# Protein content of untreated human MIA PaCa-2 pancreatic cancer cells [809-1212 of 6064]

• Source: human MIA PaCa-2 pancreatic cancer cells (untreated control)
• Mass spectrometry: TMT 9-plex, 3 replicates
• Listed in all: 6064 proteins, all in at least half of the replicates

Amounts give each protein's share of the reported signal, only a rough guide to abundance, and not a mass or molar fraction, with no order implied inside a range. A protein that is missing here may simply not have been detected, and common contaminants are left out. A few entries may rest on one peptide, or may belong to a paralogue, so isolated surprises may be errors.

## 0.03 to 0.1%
gene,name
ACAA2,"3-ketoacyl-CoA thiolase, mitochondrial"
ACTL6A,Actin-like protein 6A
ALDH1A3,Retinaldehyde dehydrogenase 3
ANKFY1,Rabankyrin-5
ANXA7,Annexin A7
ATL3,Atlastin-3
ATP5PB,"ATP synthase peripheral stalk subunit b, mitochondrial"
ATXN2L,Ataxin-2-like protein
BUB3,Mitotic checkpoint protein BUB3
CDK1,Cyclin-dependent kinase 1
CDK11B,Cyclin-dependent kinase 11B
CHCHD3,MICOS complex subunit MIC19
CNOT1,CCR4-NOT transcription complex subunit 1
CSTF3,Cleavage stimulation factor subunit 3
CTNND1,Catenin delta-1
CTPS1,CTP synthase 1
CUL1,Cullin-1
DCTN2,Dynactin subunit 2
DDX6,Probable ATP-dependent RNA helicase DDX6
DEK,Protein DEK
DHX38,Pre-mRNA-splicing factor ATP-dependent RNA helicase PRP16
DLAT,"Dihydrolipoyllysine-residue acetyltransferase component of pyruvate dehydrogenase complex, mitochondrial"
DNAJC2,DnaJ homolog subfamily C member 2
DNAJC9,DnaJ homolog subfamily C member 9
DPP9,Dipeptidyl peptidase 9
DRG1,Developmentally-regulated GTP-binding protein 1
DYNC1I2,Cytoplasmic dynein 1 intermediate chain 2
EFHD2,EF-hand domain-containing protein D2
EGFR,Epidermal growth factor receptor
ELAC2,Zinc phosphodiesterase ELAC protein 2
ERO1A,ERO1-like protein alpha
FLOT1,Flotillin-1
GRSF1,G-rich sequence factor 1
GTF3C1,General transcription factor 3C polypeptide 1
HBS1L,HBS1-like protein
KDM1A,Lysine-specific histone demethylase 1A
KPNA2,Importin subunit alpha-1
LGALS3,Galectin-3
LMAN1,Protein ERGIC-53
LUC7L2,Putative RNA-binding protein Luc7-like 2
LYAR,Cell growth-regulating nucleolar protein
MACROH2A1,Core histone macro-H2A.1
MCCC2,"Methylcrotonoyl-CoA carboxylase beta chain, mitochondrial"
MRPS27,Small ribosomal subunit protein mS27
MTDH,Protein LYRIC
NCAPD2,Condensin complex subunit 1
NCBP1,Nuclear cap-binding protein subunit 1
NOL8,Nucleolar protein 8
NUDCD3,NudC domain-containing protein 3
NUDT21,Cleavage and polyadenylation specificity factor subunit 5
NUFIP2,FMR1-interacting protein NUFIP2
NUP85,Nuclear pore complex protein Nup85
PHLDB2,Pleckstrin homology-like domain family B member 2
PLOD3,Multifunctional procollagen lysine hydroxylase and glycosyltransferase LH3
PMPCB,Mitochondrial-processing peptidase subunit beta
POLR2A,DNA-directed RNA polymerase II subunit RPB1
PPP1R12A,Protein phosphatase 1 regulatory subunit 12A
PPP2R5D,Serine/threonine-protein phosphatase 2A 56 kDa regulatory subunit delta isoform
PUM3,Pumilio homolog 3
RAB11B,Ras-related protein Rab-11B
RCC2,Protein RCC2
RO60,RNA-binding protein RO60
RPS15A,Small ribosomal subunit protein uS8
RPS25,Small ribosomal subunit protein eS25
RTRAF,"RNA transcription, translation and transport factor protein"
SAFB2,Scaffold attachment factor B2
SF3A3,Splicing factor 3A subunit 3
SRP72,Signal recognition particle subunit SRP72
SRSF3,Serine/arginine-rich splicing factor 3
SRSF5,Serine/arginine-rich splicing factor 5
SRSF9,Serine/arginine-rich splicing factor 9
STAU1,Double-stranded RNA-binding protein Staufen homolog 1
SUN1,SUN domain-containing protein 1
TARDBP,TAR DNA-binding protein 43
TBL2,Transducin beta-like protein 2
THOP1,Thimet oligopeptidase
TMX3,Protein disulfide-isomerase TMX3
TRIP11,Thyroid receptor-interacting protein 11
UBE2N,Ubiquitin-conjugating enzyme E2 N
USP9X,Ubiquitin carboxyl-terminal hydrolase 9X
YARS2,"Tyrosine--tRNA ligase, mitochondrial"
ZC3H18,Zinc finger CCCH domain-containing protein 18

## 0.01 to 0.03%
gene,description
AATF,Protein AATF
ABHD10,"Palmitoyl-protein thioesterase ABHD10, mitochondrial"
ACSF3,"Malonate--CoA ligase ACSF3, mitochondrial"
ACTR2,Actin-related protein 2
ADI1,Acireductone dioxygenase
ADK,Adenosine kinase
ADRM1,Proteasomal ubiquitin receptor ADRM1
AFDN,Afadin
AGK,"Acylglycerol kinase, mitochondrial"
AIMP1,Aminoacyl tRNA synthase complex-interacting multifunctional protein 1
AK1,Adenylate kinase isoenzyme 1
ALDH1B1,"Aldehyde dehydrogenase X, mitochondrial"
ALDH3A2,Aldehyde dehydrogenase family 3 member A2
ALDH4A1,"Delta-1-pyrroline-5-carboxylate dehydrogenase, mitochondrial"
ANP32B,Acidic leucine-rich nuclear phosphoprotein 32 family member B
APP,Amyloid-beta precursor protein
ARHGEF2,Rho guanine nucleotide exchange factor 2
ATP13A1,Endoplasmic reticulum transmembrane helix translocase
ATP5IF1,"ATPase inhibitor, mitochondrial"
ATP5PF,"ATP synthase peripheral stalk subunit F6, mitochondrial"
ATP5PO,"ATP synthase peripheral stalk subunit OSCP, mitochondrial"
ATP6V1A,V-type proton ATPase catalytic subunit A
ATP6V1B2,"V-type proton ATPase subunit B, brain isoform"
ATRX,Transcriptional regulator ATRX
BAG3,BAG family molecular chaperone regulator 3
BAG6,Large proline-rich protein BAG6
BCL2L13,Bcl-2-like protein 13
BRIX1,Ribosome biogenesis protein BRX1 homolog
BTF3,Transcription factor BTF3
CALB2,Calretinin
CAPG,Macrophage-capping protein
CAV1,Caveolin-1
CAVIN2,Caveolae-associated protein 2
CBSL,Cystathionine beta-synthase-like protein
CHMP4B,Charged multivesicular body protein 4b
CIAPIN1,Anamorsin
CIP2A,Protein CIP2A
CIT,Citron Rho-interacting kinase
CLIC4,Chloride intracellular channel protein 4
CLINT1,Clathrin interactor 1
CLTA,Clathrin light chain A
CLTB,Clathrin light chain B
CMPK1,UMP-CMP kinase
CNDP2,Cytosolic non-specific dipeptidase
COMT,Catechol O-methyltransferase
COPE,Coatomer subunit epsilon
COPG2,Coatomer subunit gamma-2
COPS4,COP9 signalosome complex subunit 4
CORO1B,Coronin-1B
COX4I1,"Cytochrome c oxidase subunit 4 isoform 1, mitochondrial"
CPSF1,Cleavage and polyadenylation specificity factor subunit 1
CPSF6,Cleavage and polyadenylation specificity factor subunit 6
CRAT,Carnitine O-acetyltransferase
CRYZ,Quinone oxidoreductase
CUL3,Cullin-3
CUL4B,Cullin-4B
CUL5,Cullin-5
CYB5R3,NADH-cytochrome b5 reductase 3
CYP51A1,Lanosterol 14-alpha demethylase
DCUN1D5,DCN1-like protein 5
DDX10,Probable ATP-dependent RNA helicase DDX10
DDX39A,ATP-dependent RNA helicase DDX39A
DDX41,Probable ATP-dependent RNA helicase DDX41
DDX50,ATP-dependent RNA helicase DDX50
DDX56,Probable ATP-dependent RNA helicase DDX56
DFFA,DNA fragmentation factor subunit alpha
DHFR,Dihydrofolate reductase
DHRS4,Dehydrogenase/reductase SDR family member 4
DHX36,ATP-dependent DNA/RNA helicase DHX36
DNAAF5,Dynein axonemal assembly factor 5
DNAJC11,DnaJ homolog subfamily C member 11
DNMBP,Dynamin-binding protein
DOCK7,Dedicator of cytokinesis protein 7
DPP3,Dipeptidyl peptidase 3
DTYMK,Thymidylate kinase
DYNC1LI1,Cytoplasmic dynein 1 light intermediate chain 1
DYNC1LI2,Cytoplasmic dynein 1 light intermediate chain 2
ECE1,Endothelin-converting enzyme 1
ECH1,"Delta(3,5)-Delta(2,4)-dienoyl-CoA isomerase, mitochondrial"
EDF1,Endothelial differentiation-related factor 1
EEF1A2,Elongation factor 1-alpha 2
EHHADH,Peroxisomal bifunctional enzyme
EIF2AK2,"Interferon-induced, double-stranded RNA-activated protein kinase"
EIF3F,Eukaryotic translation initiation factor 3 subunit F
EIF3K,Eukaryotic translation initiation factor 3 subunit K
EIF4A2,Eukaryotic initiation factor 4A-II
ELAVL1,ELAV-like protein 1
EMC1,ER membrane protein complex subunit 1
EMD,Emerin
ENAH,Protein enabled homolog
EPB41L2,Band 4.1-like protein 2
ERMP1,Endoplasmic reticulum metallopeptidase 1
FAM50A,Protein FAM50A
FDPS,Farnesyl pyrophosphate synthase
FDXR,"NADPH:adrenodoxin oxidoreductase, mitochondrial"
FLOT2,Flotillin-2
GAPVD1,GTPase-activating protein and VPS9 domain-containing protein 1
GATD3B,"Glutamine amidotransferase-like class 1 domain-containing protein 3B, mitochondrial"
GBF1,Golgi-specific brefeldin A-resistance guanine nucleotide exchange factor 1
GIGYF2,GRB10-interacting GYF protein 2
GLO1,Lactoylglutathione lyase
GNA11,Guanine nucleotide-binding protein subunit alpha-11
GNPDA1,Glucosamine-6-phosphate deaminase 1
GNS,N-acetylglucosamine-6-sulfatase
GPATCH4,G patch domain-containing protein 4
GPKOW,G-patch domain and KOW motifs-containing protein
GPRC5A,Retinoic acid-induced protein 3
GPRIN1,G protein-regulated inducer of neurite outgrowth 1
GRHPR,Glyoxylate reductase/hydroxypyruvate reductase
GSPT1,Eukaryotic peptide chain release factor GTP-binding subunit ERF3A
GSS,Glutathione synthetase
GSTM3,Glutathione S-transferase Mu 3
GTF2F1,General transcription factor IIF subunit 1
H1-3,Histone H1.3
H2AC25,Histone H2A type 3
H2BC26,Histone H2B type 3-B
HACD3,Very-long-chain (3R)-3-hydroxyacyl-CoA dehydratase 3
HAT1,Histone acetyltransferase type B catalytic subunit
HCCS,Holocytochrome c-type synthase
HIBADH,"3-hydroxyisobutyrate dehydrogenase, mitochondrial"
HLTF,Helicase-like transcription factor
HMGB2,High mobility group protein B2
HMGB3,High mobility group protein B3
HOOK3,Protein Hook homolog 3
HPCAL1,Hippocalcin-like protein 1
HSD17B10,3-hydroxyacyl-CoA dehydrogenase type-2
HSPA14,Heat shock 70 kDa protein 14
HSPBP1,Hsp70-binding protein 1
IDE,Insulin-degrading enzyme
IK,Protein Red
ILK,Scaffold protein ILK
IPO9,Importin-9
ITPA,Inosine triphosphate pyrophosphatase
JPT1,Jupiter microtubule associated homolog 1
KDM3B,Lysine-specific demethylase 3B
KRI1,Protein KRI1 homolog
LAS1L,Ribosomal biogenesis protein LAS1L
LNPEP,Leucyl-cystinyl aminopeptidase
LUC7L3,Luc7-like protein 3
MAD1L1,Mitotic spindle assembly checkpoint protein MAD1
MCCC1,"Methylcrotonoyl-CoA carboxylase subunit alpha, mitochondrial"
MIA3,Transport and Golgi organization protein 1 homolog
MMUT,"Methylmalonyl-CoA mutase, mitochondrial"
MPHOSPH10,U3 small nucleolar ribonucleoprotein protein MPP10
MRPL12,Large ribosomal subunit protein bL12m
MRPL37,Large ribosomal subunit protein mL37
MRPL39,Large ribosomal subunit protein mL39
MRPL47,Large ribosomal subunit protein uL29m
MRTO4,mRNA turnover protein 4 homolog
NAA10,N-alpha-acetyltransferase 10
NAA25,"N-alpha-acetyltransferase 25, NatB auxiliary subunit"
NANS,N-acetylneuraminate-9-phosphate synthase
NAPA,Alpha-soluble NSF attachment protein
NAPG,Gamma-soluble NSF attachment protein
NAXE,NAD(P)H-hydrate epimerase
NDC80,Kinetochore protein NDC80 homolog
NDUFAF2,NADH dehydrogenase [ubiquinone] 1 alpha subcomplex assembly factor 2
NDUFS3,"NADH dehydrogenase [ubiquinone] iron-sulfur protein 3, mitochondrial"
NEK9,Serine/threonine-protein kinase Nek9
NEMF,Ribosome quality control complex subunit NEMF
NHERF1,Na(+)/H(+) exchange regulatory cofactor NHE-RF1
NIFK,MKI67 FHA domain-interacting nucleolar phosphoprotein
NIPSNAP2,Protein NipSnap homolog 2
NKRF,NF-kappa-B-repressing factor
NOL11,Nucleolar protein 11
NOP14,Nucleolar protein 14
NOP16,Nucleolar protein 16
NUP37,Nucleoporin Nup37
NUP54,Nucleoporin p54
NUP88,Nuclear pore complex protein Nup88
NXF1,Nuclear RNA export factor 1
OGA,Protein O-GlcNAcase
OSBPL3,Oxysterol-binding protein-related protein 3
OTUB1,Ubiquitin thioesterase OTUB1
P4HA1,Prolyl 4-hydroxylase subunit alpha-1
PAF1,RNA polymerase II-associated factor 1 homolog
PAPOLA,Poly(A) polymerase alpha
PCBP1,Poly(rC)-binding protein 1
PCMT1,Protein-L-isoaspartate(D-aspartate) O-methyltransferase
PCYOX1,Prenylcysteine oxidase 1
PDCD5,Programmed cell death protein 5
PDS5A,Sister chromatid cohesion protein PDS5 homolog A
PDS5B,Sister chromatid cohesion protein PDS5 homolog B
PELP1,"Proline-, glutamic acid- and leucine-rich protein 1"
PFAS,Phosphoribosylformylglycinamidine synthase
PICALM,Phosphatidylinositol-binding clathrin assembly protein
PITPNB,Phosphatidylinositol transfer protein beta isoform
PLAA,Phospholipase A-2-activating protein
PLCB3,"1-phosphatidylinositol 4,5-bisphosphate phosphodiesterase beta-3"
PODXL,Podocalyxin
POLD1,DNA polymerase delta catalytic subunit
POLDIP3,Polymerase delta-interacting protein 3
POLR2B,DNA-directed RNA polymerase II subunit RPB2
PPA2,"Inorganic pyrophosphatase 2, mitochondrial"
PPP6R3,Serine/threonine-protein phosphatase 6 regulatory subunit 3
PPWD1,Peptidylprolyl isomerase domain and WD repeat-containing protein 1
PRDX3,"Thioredoxin-dependent peroxide reductase, mitochondrial"
PRKAR2A,cAMP-dependent protein kinase type II-alpha regulatory subunit
PRP4K,Serine/threonine-protein kinase PRP4 homolog
PRPF31,U4/U6 small nuclear ribonucleoprotein Prp31
PRPS2,Ribose-phosphate pyrophosphokinase 2
PRPSAP2,Phosphoribosyl pyrophosphate synthase-associated protein 2
PSD3,PH and SEC7 domain-containing protein 3
PSMB1,Proteasome subunit beta type-1
PSMB3,Proteasome subunit beta type-3
PSMB7,Proteasome subunit beta type-7
PSMD14,26S proteasome non-ATPase regulatory subunit 14
PSMD5,26S proteasome non-ATPase regulatory subunit 5
PSMG1,Proteasome assembly chaperone 1
PTBP1,Polypyrimidine tract-binding protein 1
PTGR1,Prostaglandin reductase 1
PTMS,Parathymosin
PTPN11,Tyrosine-protein phosphatase non-receptor type 11
PTPRF,Receptor-type tyrosine-protein phosphatase F
RAB18,Ras-related protein Rab-18
RAB1A,Ras-related protein Rab-1A
RAB3GAP2,Rab3 GTPase-activating protein non-catalytic subunit
RAB6A,Ras-related protein Rab-6A
RAD23B,UV excision repair protein RAD23 homolog B
RAE1,mRNA export factor RAE1
RAP2B,Ras-related protein Rap-2b
RAVER1,Ribonucleoprotein PTB-binding 1
RBM17,Splicing factor 45
RBM34,RNA-binding protein 34
RFC5,Replication factor C subunit 5
RPL14,Large ribosomal subunit protein eL14
RPL27,Large ribosomal subunit protein eL27
RPL27A,Large ribosomal subunit protein uL15
RPL30,Large ribosomal subunit protein eL30
RPL31,Large ribosomal subunit protein eL31
RPL32,Large ribosomal subunit protein eL32
RPS15,Small ribosomal subunit protein uS19
RPS20,Small ribosomal subunit protein uS10
RRAS2,Ras-related protein R-Ras2
RRP9,U3 small nucleolar RNA-interacting protein 2
RRS1,Ribosome biogenesis regulatory protein homolog
RUFY1,RUN and FYVE domain-containing protein 1
S100A11,Protein S100-A11
SAP18,Histone deacetylase complex subunit SAP18
SARNP,SAP domain-containing ribonucleoprotein
SCRIB,Protein scribble homolog
SEC13,Protein SEC13 homolog
SEC22B,Vesicle-trafficking protein SEC22b
SEC23IP,SEC23-interacting protein
SGTA,Small glutamine-rich tetratricopeptide repeat-containing protein alpha
SH3GL1,Endophilin-A2
SLC25A1,"Tricarboxylate transport protein, mitochondrial"
SLC25A24,Mitochondrial adenyl nucleotide antiporter SLC25A24
SLC25A6,ADP/ATP translocase 3
SLIRP,"SRA stem-loop-interacting RNA-binding protein, mitochondrial"
SLTM,SAFB-like transcription modulator
SMU1,WD40 repeat-containing protein SMU1
SNRPA1,U2 small nuclear ribonucleoprotein A'
SNW1,SNW domain-containing protein 1
SNX2,Sorting nexin-2
SNX6,Sorting nexin-6
SOD2,"Superoxide dismutase [Mn], mitochondrial"
SORD,Sorbitol dehydrogenase
SPTLC1,Serine palmitoyltransferase 1
sp_UBE2I_HUMAN_,
SRI,Sorcin
SRP14,Signal recognition particle 14 kDa protein
SRPRA,Signal recognition particle receptor subunit alpha
SRSF7,Serine/arginine-rich splicing factor 7
SSBP1,"Single-stranded DNA-binding protein, mitochondrial"
ST13,Hsc70-interacting protein
STAG2,Cohesin subunit SA-2
STXBP3,Syntaxin-binding protein 3
SUPV3L1,"ATP-dependent RNA helicase SUPV3L1, mitochondrial"
TARS2,"Threonine--tRNA ligase, mitochondrial"
TBL3,Transducin beta-like protein 3
TBRG4,FAST kinase domain-containing protein 4
TCEA1,Transcription elongation factor A protein 1
TECR,Very-long-chain enoyl-CoA reductase
TEX10,Testis-expressed protein 10
TFAM,"Transcription factor A, mitochondrial"
THOC1,THO complex subunit 1
TIMM50,Mitochondrial import inner membrane translocase subunit TIM50
TMOD3,Tropomodulin-3
TMX1,Thioredoxin-related transmembrane protein 1
TNKS1BP1,182 kDa tankyrase-1-binding protein
TNS3,Tensin-3
TOMM40,Mitochondrial import receptor subunit TOM40 homolog
TOP2B,DNA topoisomerase 2-beta
TPD52L2,Tumor protein D54
TRIM25,E3 ubiquitin/ISG15 ligase TRIM25
TRMT10C,tRNA methyltransferase 10 homolog C
TRRAP,Transformation/transcription domain-associated protein
TXN,Thioredoxin
TXNL1,Thioredoxin-like protein 1
UBE2O,(E3-independent) E2 ubiquitin-conjugating enzyme
UBR5,E3 ubiquitin-protein ligase UBR5
UCHL5,Ubiquitin carboxyl-terminal hydrolase isozyme L5
UQCRFS1,"Cytochrome b-c1 complex subunit Rieske, mitochondrial"
URB1,Nucleolar pre-ribosomal-associated protein 1
URB2,Unhealthy ribosome biogenesis protein 2 homolog
USP11,Ubiquitin carboxyl-terminal hydrolase 11
UTP15,U3 small nucleolar RNA-associated protein 15 homolog
UTP18,U3 small nucleolar RNA-associated protein 18 homolog
UTP4,U3 small nucleolar RNA-associated protein 4 homolog
UTRN,Utrophin
VAPB,Vesicle-associated membrane protein-associated protein B/C
VASP,Vasodilator-stimulated phosphoprotein
VBP1,Prefoldin subunit 3
VRK1,Serine/threonine-protein kinase VRK1
WAPL,Wings apart-like protein homolog
WBP11,WW domain-binding protein 11
WDR12,Ribosome biogenesis protein WDR12
WDR3,WD repeat-containing protein 3
WDR36,WD repeat-containing protein 36
WDR43,WD repeat-containing protein 43
WDR46,WD repeat-containing protein 46
WDR75,WD repeat-containing protein 75
XAB2,Pre-mRNA-splicing factor SYF1
YME1L1,ATP-dependent zinc metalloprotease YME1L1
YWHAB,14-3-3 protein beta/alpha
YWHAH,14-3-3 protein eta
ZC3H15,Zinc finger CCCH domain-containing protein 15
ZC3H4,Zinc finger CCCH domain-containing protein 4
ZC3HAV1,Zinc finger CCCH-type antiviral protein 1
ZMPSTE24,CAAX prenyl protease 1 homolog
ZYX,Zyxin